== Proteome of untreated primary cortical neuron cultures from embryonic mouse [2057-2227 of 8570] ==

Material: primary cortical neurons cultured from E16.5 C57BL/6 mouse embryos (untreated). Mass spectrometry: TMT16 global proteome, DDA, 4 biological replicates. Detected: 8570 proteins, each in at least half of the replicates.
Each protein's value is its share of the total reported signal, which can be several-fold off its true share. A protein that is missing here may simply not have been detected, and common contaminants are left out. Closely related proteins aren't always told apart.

{"rank": 2057, "symbol": "Ctnnbl1", "protein": "Beta-catenin-like protein 1", "share (%)": 0.014}
{"rank": 2058, "symbol": "Mrps7", "protein": "Small ribosomal subunit protein uS7m", "share (%)": 0.014}
{"rank": 2059, "symbol": "Fam171b", "protein": "Protein FAM171B", "share (%)": 0.014}
{"rank": 2060, "symbol": "Bag5", "protein": "BAG family molecular chaperone regulator 5", "share (%)": 0.014}
{"rank": 2061, "symbol": "Thumpd1", "protein": "THUMP domain-containing protein 1", "share (%)": 0.014}
{"rank": 2062, "symbol": "Chn1", "protein": "N-chimaerin", "share (%)": 0.014}
{"rank": 2063, "symbol": "Cdv3", "protein": "Protein CDV3", "share (%)": 0.014}
{"rank": 2064, "symbol": "Ube2z", "protein": "Ubiquitin-conjugating enzyme E2 Z", "share (%)": 0.014}
{"rank": 2065, "symbol": "Arglu1", "protein": "Arginine and glutamate-rich protein 1", "share (%)": 0.014}
{"rank": 2066, "symbol": "Snf8", "protein": "Vacuolar-sorting protein SNF8", "share (%)": 0.014}
{"rank": 2067, "symbol": "Uba5", "protein": "Ubiquitin-like modifier-activating enzyme 5", "share (%)": 0.014}
{"rank": 2068, "symbol": "Ctbp1", "protein": "C-terminal-binding protein 1", "share (%)": 0.014}
{"rank": 2069, "symbol": "Tfip11", "protein": "Tuftelin-interacting protein 11", "share (%)": 0.014}
{"rank": 2070, "symbol": "Bax", "protein": "Apoptosis regulator BAX", "share (%)": 0.014}
{"rank": 2071, "symbol": "Atp2c1", "protein": "Calcium-transporting ATPase type 2C member 1", "share (%)": 0.014}
{"rank": 2072, "symbol": "Mpi", "protein": "Mannose-6-phosphate isomerase", "share (%)": 0.014}
{"rank": 2073, "symbol": "Thoc1", "protein": "THO complex subunit 1", "share (%)": 0.014}
{"rank": 2074, "symbol": "Actr1a", "protein": "Alpha-centractin", "share (%)": 0.014}
{"rank": 2075, "symbol": "Rab5c", "protein": "Ras-related protein Rab-5C", "share (%)": 0.014}
{"rank": 2076, "symbol": "Mrpl38", "protein": "Large ribosomal subunit protein mL38", "share (%)": 0.014}
{"rank": 2077, "symbol": "Sorcs2", "protein": "VPS10 domain-containing receptor SorCS2", "share (%)": 0.014}
{"rank": 2078, "symbol": "Pde4d", "protein": "3',5'-cyclic-AMP phosphodiesterase 4D", "share (%)": 0.014}
{"rank": 2079, "symbol": "Sar1a", "protein": "Small COPII coat GTPase SAR1A", "share (%)": 0.014}
{"rank": 2080, "symbol": "Wipf2", "protein": "WAS/WASL-interacting protein family member 2", "share (%)": 0.014}
{"rank": 2081, "symbol": "Garnl3", "protein": "GTPase-activating Rap/Ran-GAP domain-like protein 3", "share (%)": 0.014}
{"rank": 2082, "symbol": "Ankrd50", "protein": "Ankyrin repeat domain 50", "share (%)": 0.014}
{"rank": 2083, "symbol": "Tax1bp1", "protein": "Tax1-binding protein 1 homolog", "share (%)": 0.014}
{"rank": 2084, "symbol": "Tmem65", "protein": "Transmembrane protein 65", "share (%)": 0.014}
{"rank": 2085, "symbol": "Snrpa1", "protein": "U2 small nuclear ribonucleoprotein A'", "share (%)": 0.014}
{"rank": 2086, "symbol": "Pnpt1", "protein": "Polyribonucleotide nucleotidyltransferase 1, mitochondrial", "share (%)": 0.014}
{"rank": 2087, "symbol": "Macrod2", "protein": "ADP-ribose glycohydrolase MACROD2", "share (%)": 0.014}
{"rank": 2088, "symbol": "Ubxn7", "protein": "UBX domain-containing protein 7", "share (%)": 0.014}
{"rank": 2089, "symbol": "Avl9", "protein": "Late secretory pathway protein AVL9 homolog", "share (%)": 0.014}
{"rank": 2090, "symbol": "Ist1", "protein": "IST1 homolog", "share (%)": 0.014}
{"rank": 2091, "symbol": "Pex14", "protein": "Peroxisomal membrane protein PEX14", "share (%)": 0.014}
{"rank": 2092, "symbol": "Mtco2", "protein": "Cytochrome c oxidase subunit 2", "share (%)": 0.014}
{"rank": 2093, "symbol": "Capza2", "protein": "F-actin-capping protein subunit alpha-2", "share (%)": 0.014}
{"rank": 2094, "symbol": "Egfr", "protein": "Epidermal growth factor receptor", "share (%)": 0.014}
{"rank": 2095, "symbol": "Sipa1l2", "protein": "Signal-induced proliferation-associated 1-like protein 2", "share (%)": 0.014}
{"rank": 2096, "symbol": "Fat3", "protein": "Protocadherin Fat 3", "share (%)": 0.014}
{"rank": 2097, "symbol": "Stmn4", "protein": "Stathmin-4", "share (%)": 0.014}
{"rank": 2098, "symbol": "Acadsb", "protein": "Short/branched chain specific acyl-CoA dehydrogenase, mitochondrial", "share (%)": 0.014}
{"rank": 2099, "symbol": "Rabggta", "protein": "Geranylgeranyl transferase type-2 subunit alpha", "share (%)": 0.014}
{"rank": 2100, "symbol": "Rdh14", "protein": "Retinol dehydrogenase 14", "share (%)": 0.014}
{"rank": 2101, "symbol": "Ube2q1", "protein": "Ubiquitin-conjugating enzyme E2 Q1", "share (%)": 0.014}
{"rank": 2102, "symbol": "Tsn", "protein": "Translin", "share (%)": 0.014}
{"rank": 2103, "symbol": "Srsf11", "protein": "Serine and arginine-rich splicing factor 11", "share (%)": 0.014}
{"rank": 2104, "symbol": "Arhgap5", "protein": "Rho GTPase-activating protein 5", "share (%)": 0.014}
{"rank": 2105, "symbol": "Psme2", "protein": "Proteasome activator complex subunit 2", "share (%)": 0.013}
{"rank": 2106, "symbol": "Cyria", "protein": "CYFIP-related Rac1 interactor A", "share (%)": 0.013}
{"rank": 2107, "symbol": "Tut7", "protein": "Terminal uridylyltransferase 7", "share (%)": 0.013}
{"rank": 2108, "symbol": "Aacs", "protein": "Acetoacetyl-CoA synthetase", "share (%)": 0.013}
{"rank": 2109, "symbol": "Rapgef1", "protein": "CRK SH3-binding GNRP", "share (%)": 0.013}
{"rank": 2110, "symbol": "Smndc1", "protein": "Survival of motor neuron-related-splicing factor 30", "share (%)": 0.013}
{"rank": 2111, "symbol": "Cacna1e", "protein": "Voltage-dependent R-type calcium channel subunit alpha-1E", "share (%)": 0.013}
{"rank": 2112, "symbol": "Sec24c", "protein": "SEC24 homolog C, COPII coat complex component", "share (%)": 0.013}
{"rank": 2113, "symbol": "Ubp1", "protein": "Upstream-binding protein 1", "share (%)": 0.013}
{"rank": 2114, "symbol": "Ppp6r2", "protein": "Serine/threonine-protein phosphatase 6 regulatory subunit 2", "share (%)": 0.013}
{"rank": 2115, "symbol": "Hecw2", "protein": "E3 ubiquitin-protein ligase HECW2", "share (%)": 0.013}
{"rank": 2116, "symbol": "Gpkow", "protein": "G-patch domain and KOW motifs-containing protein", "share (%)": 0.013}
{"rank": 2117, "symbol": "RO60", "protein": "RNA-binding protein Ro60", "share (%)": 0.013}
{"rank": 2118, "symbol": "Mrpl32", "protein": "Large ribosomal subunit protein bL32m", "share (%)": 0.013}
{"rank": 2119, "symbol": "Jph3", "protein": "Junctophilin-3", "share (%)": 0.013}
{"rank": 2120, "symbol": "Acyp1", "protein": "Acylphosphatase-1", "share (%)": 0.013}
{"rank": 2121, "symbol": "Psd2", "protein": "PH and SEC7 domain-containing protein 2", "share (%)": 0.013}
{"rank": 2122, "symbol": "Prkar1a", "protein": "cAMP-dependent protein kinase type I-alpha regulatory subunit", "share (%)": 0.013}
{"rank": 2123, "symbol": "Spr", "protein": "Sepiapterin reductase", "share (%)": 0.013}
{"rank": 2124, "symbol": "Ipo9", "protein": "Importin-9", "share (%)": 0.013}
{"rank": 2125, "symbol": "Reps1", "protein": "RalBP1-associated Eps domain-containing protein 1", "share (%)": 0.013}
{"rank": 2126, "symbol": "Sod2", "protein": "Superoxide dismutase [Mn], mitochondrial", "share (%)": 0.013}
{"rank": 2127, "symbol": "Septin6", "protein": "Septin-6", "share (%)": 0.013}
{"rank": 2128, "symbol": "Nit2", "protein": "Omega-amidase NIT2", "share (%)": 0.013}
{"rank": 2129, "symbol": "Lrrc57", "protein": "Leucine-rich repeat-containing protein 57", "share (%)": 0.013}
{"rank": 2130, "symbol": "Ppp2r5c", "protein": "Serine/threonine-protein phosphatase 2A 56 kDa regulatory subunit gamma isoform", "share (%)": 0.013}
{"rank": 2131, "symbol": "Trim32", "protein": "E3 ubiquitin-protein ligase TRIM32", "share (%)": 0.013}
{"rank": 2132, "symbol": "Ap3b1", "protein": "AP-3 complex subunit beta-1", "share (%)": 0.013}
{"rank": 2133, "symbol": "Syt7", "protein": "Synaptotagmin-7", "share (%)": 0.013}
{"rank": 2134, "symbol": "Hdac9", "protein": "Histone deacetylase 9", "share (%)": 0.013}
{"rank": 2135, "symbol": "Asrgl1", "protein": "Isoaspartyl peptidase/L-asparaginase", "share (%)": 0.013}
{"rank": 2136, "symbol": "Faf1", "protein": "FAS-associated factor 1", "share (%)": 0.013}
{"rank": 2137, "symbol": "Ndufaf2", "protein": "NADH dehydrogenase [ubiquinone] 1 alpha subcomplex assembly factor 2", "share (%)": 0.013}
{"rank": 2138, "symbol": "Sfxn5", "protein": "Sideroflexin-5", "share (%)": 0.013}
{"rank": 2139, "symbol": "Lig3", "protein": "DNA ligase 3", "share (%)": 0.013}
{"rank": 2140, "symbol": "Gnaz", "protein": "Guanine nucleotide-binding protein G(z) subunit alpha", "share (%)": 0.013}
{"rank": 2141, "symbol": "Ap3m1", "protein": "AP-3 complex subunit mu-1", "share (%)": 0.013}
{"rank": 2142, "symbol": "Crtac1", "protein": "Cartilage acidic protein 1", "share (%)": 0.013}
{"rank": 2143, "symbol": "Prps1", "protein": "Ribose-phosphate pyrophosphokinase 1", "share (%)": 0.013}
{"rank": 2144, "symbol": "Ctc1", "protein": "CST complex subunit CTC1", "share (%)": 0.013}
{"rank": 2145, "symbol": "Hcn1", "protein": "Potassium/sodium hyperpolarization-activated cyclic nucleotide-gated channel 1", "share (%)": 0.013}
{"rank": 2146, "symbol": "Ctif", "protein": "CBP80/20-dependent translation initiation factor", "share (%)": 0.013}
{"rank": 2147, "symbol": "Habp4", "protein": "Intracellular hyaluronan-binding protein 4", "share (%)": 0.013}
{"rank": 2148, "symbol": "Lman1", "protein": "Protein ERGIC-53", "share (%)": 0.013}
{"rank": 2149, "symbol": "Yme1l1", "protein": "ATP-dependent zinc metalloprotease YME1L1", "share (%)": 0.013}
{"rank": 2150, "symbol": "Trappc10", "protein": "Trafficking protein particle complex subunit 10", "share (%)": 0.013}
{"rank": 2151, "symbol": "Rpl36a", "protein": "Large ribosomal subunit protein eL42", "share (%)": 0.013}
{"rank": 2152, "symbol": "Ndufc2", "protein": "NADH dehydrogenase [ubiquinone] 1 subunit C2", "share (%)": 0.013}
{"rank": 2153, "symbol": "Grin2b", "protein": "Glutamate receptor ionotropic, NMDA 2B", "share (%)": 0.013}
{"rank": 2154, "symbol": "Pcyt2", "protein": "Ethanolamine-phosphate cytidylyltransferase", "share (%)": 0.013}
{"rank": 2155, "symbol": "Agap1", "protein": "Arf-GAP with GTPase, ANK repeat and PH domain-containing protein 1", "share (%)": 0.013}
{"rank": 2156, "symbol": "Exosc10", "protein": "Exosome complex component 10", "share (%)": 0.013}
{"rank": 2157, "symbol": "Mccc1", "protein": "Methylcrotonoyl-CoA carboxylase subunit alpha, mitochondrial", "share (%)": 0.013}
{"rank": 2158, "symbol": "Zc3h7b", "protein": "Zinc finger CCCH type containing 7B", "share (%)": 0.013}
{"rank": 2159, "symbol": "Bcas2", "protein": "Pre-mRNA-splicing factor SPF27", "share (%)": 0.013}
{"rank": 2160, "symbol": "Psma4", "protein": "Proteasome subunit alpha type-4", "share (%)": 0.013}
{"rank": 2161, "symbol": "Gabbr1", "protein": "Gamma-aminobutyric acid type B receptor subunit 1", "share (%)": 0.013}
{"rank": 2162, "symbol": "Glb1", "protein": "Beta-galactosidase", "share (%)": 0.013}
{"rank": 2163, "symbol": "Bptf", "protein": "Bromodomain PHD finger transcription factor", "share (%)": 0.013}
{"rank": 2164, "symbol": "Gabarapl2", "protein": "Gamma-aminobutyric acid receptor-associated protein-like 2", "share (%)": 0.013}
{"rank": 2165, "symbol": "Cog3", "protein": "Conserved oligomeric Golgi complex subunit 3", "share (%)": 0.013}
{"rank": 2166, "symbol": "Spen", "protein": "Msx2-interacting protein", "share (%)": 0.013}
{"rank": 2167, "symbol": "RTRAF", "protein": "RNA transcription, translation and transport factor protein", "share (%)": 0.013}
{"rank": 2168, "symbol": "Ptms", "protein": "Parathymosin", "share (%)": 0.013}
{"rank": 2169, "symbol": "Mtif2", "protein": "Translation initiation factor IF-2, mitochondrial", "share (%)": 0.013}
{"rank": 2170, "symbol": "Elmo2", "protein": "Engulfment and cell motility protein 2", "share (%)": 0.013}
{"rank": 2171, "symbol": "Crebbp", "protein": "Histone lysine acetyltransferase CREBBP", "share (%)": 0.013}
{"rank": 2172, "symbol": "Arhgdib", "protein": "Rho GDP-dissociation inhibitor 2", "share (%)": 0.013}
{"rank": 2173, "symbol": "Csnk1g3", "protein": "Casein kinase I isoform gamma-3", "share (%)": 0.013}
{"rank": 2174, "symbol": "Sugp1", "protein": "SURP and G-patch domain-containing protein 1", "share (%)": 0.013}
{"rank": 2175, "symbol": "Znf532", "protein": "Zinc finger protein 532", "share (%)": 0.013}
{"rank": 2176, "symbol": "Dync2h1", "protein": "Cytoplasmic dynein 2 heavy chain 1", "share (%)": 0.013}
{"rank": 2177, "symbol": "Mrps30", "protein": "Large ribosomal subunit protein mL65", "share (%)": 0.013}
{"rank": 2178, "symbol": "Clpb", "protein": "Mitochondrial disaggregase", "share (%)": 0.013}
{"rank": 2179, "symbol": "Shoc2", "protein": "Leucine-rich repeat protein SHOC-2", "share (%)": 0.013}
{"rank": 2180, "symbol": "Calcoco1", "protein": "Calcium-binding and coiled-coil domain-containing protein 1", "share (%)": 0.013}
{"rank": 2181, "symbol": "Hspa14", "protein": "Heat shock 70 kDa protein 14", "share (%)": 0.013}
{"rank": 2182, "symbol": "Nup210", "protein": "Nuclear pore membrane glycoprotein 210", "share (%)": 0.013}
{"rank": 2183, "symbol": "Fam114a2", "protein": "Protein FAM114A2", "share (%)": 0.013}
{"rank": 2184, "symbol": "Syt11", "protein": "Synaptotagmin-11", "share (%)": 0.013}
{"rank": 2185, "symbol": "Prdx2", "protein": "Peroxiredoxin-2", "share (%)": 0.013}
{"rank": 2186, "symbol": "Plxnc1", "protein": "Plexin-C1", "share (%)": 0.013}
{"rank": 2187, "symbol": "Zmynd8", "protein": "Zinc finger, MYND-type containing 8", "share (%)": 0.013}
{"rank": 2188, "symbol": "Dcps", "protein": "m7GpppX diphosphatase", "share (%)": 0.013}
{"rank": 2189, "symbol": "Mrpl46", "protein": "Large ribosomal subunit protein mL46", "share (%)": 0.013}
{"rank": 2190, "symbol": "Ttll12", "protein": "Tubulin--tyrosine ligase-like protein 12", "share (%)": 0.013}
{"rank": 2191, "symbol": "Efr3b", "protein": "Protein EFR3 homolog B", "share (%)": 0.013}
{"rank": 2192, "symbol": "Ndufb10", "protein": "NADH dehydrogenase [ubiquinone] 1 beta subcomplex subunit 10", "share (%)": 0.013}
{"rank": 2193, "symbol": "Gps1", "protein": "COP9 signalosome complex subunit 1", "share (%)": 0.013}
{"rank": 2194, "symbol": "Mark3", "protein": "MAP/microtubule affinity-regulating kinase 3", "share (%)": 0.013}
{"rank": 2195, "symbol": "Ppm1e", "protein": "Protein phosphatase 1E", "share (%)": 0.013}
{"rank": 2196, "symbol": "Mrps5", "protein": "Small ribosomal subunit protein uS5m", "share (%)": 0.013}
{"rank": 2197, "symbol": "Fkbp3", "protein": "Peptidyl-prolyl cis-trans isomerase FKBP3", "share (%)": 0.013}
{"rank": 2198, "symbol": "Aplp1", "protein": "Amyloid beta precursor like protein 1", "share (%)": 0.013}
{"rank": 2199, "symbol": "U2af2", "protein": "Splicing factor U2AF 65 kDa subunit", "share (%)": 0.013}
{"rank": 2200, "symbol": "Iqsec2", "protein": "IQ motif and SEC7 domain-containing protein 2", "share (%)": 0.013}
{"rank": 2201, "symbol": "Tmx3", "protein": "Protein disulfide-isomerase TMX3", "share (%)": 0.013}
{"rank": 2202, "symbol": "Spcs2", "protein": "Signal peptidase complex subunit 2", "share (%)": 0.013}
{"rank": 2203, "symbol": "Specc1", "protein": "Cytospin-B", "share (%)": 0.013}
{"rank": 2204, "symbol": "Hmgcl", "protein": "Hydroxymethylglutaryl-CoA lyase, mitochondrial", "share (%)": 0.013}
{"rank": 2205, "symbol": "Abcf3", "protein": "ATP-binding cassette sub-family F member 3", "share (%)": 0.013}
{"rank": 2206, "symbol": "Usp34", "protein": "Ubiquitin carboxyl-terminal hydrolase 34", "share (%)": 0.013}
{"rank": 2207, "symbol": "Tmpo", "protein": "Lamina-associated polypeptide 2, isoforms beta/delta/epsilon/gamma", "share (%)": 0.013}
{"rank": 2208, "symbol": "H1-0", "protein": "Histone H1.0", "share (%)": 0.013}
{"rank": 2209, "symbol": "Czib", "protein": "CXXC motif containing zinc binding protein", "share (%)": 0.013}
{"rank": 2210, "symbol": "Ggt7", "protein": "Glutathione hydrolase 7", "share (%)": 0.013}
{"rank": 2211, "symbol": "Abca3", "protein": "Phospholipid-transporting ATPase ABCA3", "share (%)": 0.013}
{"rank": 2212, "symbol": "Rasal2", "protein": "RAS protein activator like 2", "share (%)": 0.013}
{"rank": 2213, "symbol": "Dnajc16", "protein": "DnaJ homolog subfamily C member 16", "share (%)": 0.013}
{"rank": 2214, "symbol": "Ap1m1", "protein": "AP-1 complex subunit mu-1", "share (%)": 0.013}
{"rank": 2215, "symbol": "Gpatch8", "protein": "G patch domain-containing protein 8", "share (%)": 0.013}
{"rank": 2216, "symbol": "Vps8", "protein": "Vacuolar protein sorting-associated protein 8 homolog", "share (%)": 0.013}
{"rank": 2217, "symbol": "Pura", "protein": "Transcriptional activator protein Pur-alpha", "share (%)": 0.013}
{"rank": 2218, "symbol": "Zw10", "protein": "Centromere/kinetochore protein zw10 homolog", "share (%)": 0.013}
{"rank": 2219, "symbol": "Csnk2a1", "protein": "Casein kinase II subunit alpha", "share (%)": 0.013}
{"rank": 2220, "symbol": "Jup", "protein": "Junction plakoglobin", "share (%)": 0.013}
{"rank": 2221, "symbol": "Aldh1l1", "protein": "Cytosolic 10-formyltetrahydrofolate dehydrogenase", "share (%)": 0.013}
{"rank": 2222, "symbol": "Armcx2", "protein": "Armadillo repeat-containing X-linked protein 2", "share (%)": 0.013}
{"rank": 2223, "symbol": "Os9", "protein": "Protein OS-9", "share (%)": 0.013}
{"rank": 2224, "symbol": "Ppp6r3", "protein": "Serine/threonine-protein phosphatase 6 regulatory subunit 3", "share (%)": 0.013}
{"rank": 2225, "symbol": "Ythdc2", "protein": "3'-5' RNA helicase YTHDC2", "share (%)": 0.013}
{"rank": 2226, "symbol": "Ssh2", "protein": "Protein phosphatase Slingshot homolog 2", "share (%)": 0.013}
{"rank": 2227, "symbol": "Bpnt1", "protein": "3'(2'),5'-bisphosphate nucleotidase 1", "share (%)": 0.013}